# Annexin (ANXA5) in Equus caballus

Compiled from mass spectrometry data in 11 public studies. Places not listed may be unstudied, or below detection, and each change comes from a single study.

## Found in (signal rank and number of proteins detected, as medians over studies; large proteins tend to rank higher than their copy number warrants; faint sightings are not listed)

- myofibroblasts [no. 20 of 3200 (1 study)]
- superficial digital flexor tendon [no. 31 of 4600 (1 study)]
- deep digital flexor tendon [no. 29 of 3900 (1 study)]
- endometrium [no. 23 of 2000 (1 study)]
- common digital extensor tendon [no. 38 of 3800 (1 study)]
- articular cartilage [no. 43 of 3000 (1 study)]
- dental pulp [no. 54 of 880 (1 study)]
- right ventricle [no. 190 of 4600 (1 study)]
- left atrium [no. 170 of 3100 (3 studies, 140 to 240)]
- right atrium [no. 220 of 3900 (2 studies, 160 to 270)]
- left ventricle [no. 260 of 3600 (2 studies, 250 to 270)]
- seminal plasma [no. 130 of 550 (1 study)]
- yolk sac fluid [no. 230 of 660 (1 study)]

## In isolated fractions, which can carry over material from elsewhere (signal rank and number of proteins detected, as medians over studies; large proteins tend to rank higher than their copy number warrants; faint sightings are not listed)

- superficial digital flexor tendon, interfascicular matrix [no. 27 of 370 (1 study)]
- superficial digital flexor tendon, fascicles [no. 29 of 230 (1 study)]
- co-culture, culture medium [no. 120 of 600 (1 study)]